**Caenorhabditis elegans adss-1 – Adenylosuccinate synthetase**

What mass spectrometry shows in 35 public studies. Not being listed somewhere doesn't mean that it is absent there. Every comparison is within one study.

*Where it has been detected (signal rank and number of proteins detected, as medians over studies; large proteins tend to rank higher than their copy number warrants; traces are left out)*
* whole body (Caenorhabditis elegans with Salmonella enterica); no. 67 of 320 (1 study)
* whole animal; no. 330 of 4300 (5 studies, 110 to 420)
* whole body; no. 370 of 4700 (11 studies, middle half 260 to 410)
* embryo; no. 270 of 1900 (1 study)
* whole organism; no. 390 of 3800 (7 studies, 210 to 540)
* dauer larva; no. 370 of 3100 (1 study)
* larva; no. 400 of 3300 (1 study)
* L4 larva; no. 490 of 3800 (2 studies, 350 to 630)
* young adult; no. 440 of 3000 (4 studies, 320 to 920)
* adult worm; no. 440 of 2100 (1 study)
* gravid adult; no. 650 of 3400 (1 study)
* gonad; no. 560 of 2500 (1 study)
* intestine; no. 760 of 2100 (1 study)
* whole worm; no. 620 of 1400 (1 study)

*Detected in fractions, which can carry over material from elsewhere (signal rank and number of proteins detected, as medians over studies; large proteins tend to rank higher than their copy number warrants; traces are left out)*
* whole-animal lysate, soluble fraction; no. 270 of 4000 (1 study)
* whole animal, insoluble fraction; no. 380 of 3900 (1 study)
* whole animal, polysomes; no. 680 of 2900 (1 study)
* L4 larva, mitochondria; no. 1100 of 5900 (1 study)

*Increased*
* added Sip1 vs no added chaperone, in insoluble fraction of lysate from non-synchronized hsp-17 deletion Caenorhabditis elegans heated at 37 °C: 7.7-fold (n=4)
* day 5 vs day 1 of adulthood, wild type, in whole adult C. elegans worms: 2.1-fold (n=4)

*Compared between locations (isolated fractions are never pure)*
* gonad vs intestine, tissue pooled from five worms, in Caenorhabditis elegans: 2.3-fold higher (n=4)
* gonad vs intestine, in Caenorhabditis elegans: 9.3-fold higher (n=3)